## Homo sapiens B3KP18 cDNA FLJ30946 fis, clone FEBRA2007622, highly similar to RAD50-interacting protein 1

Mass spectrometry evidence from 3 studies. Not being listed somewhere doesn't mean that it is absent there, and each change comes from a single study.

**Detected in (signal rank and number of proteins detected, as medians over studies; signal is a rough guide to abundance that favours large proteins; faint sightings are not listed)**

blood platelets [rank 1900 of 4100 (1 study)]
craniopharyngioma [rank 3100 of 5300 (1 study)]
AML cells [rank 3700 of 5700 (1 study)]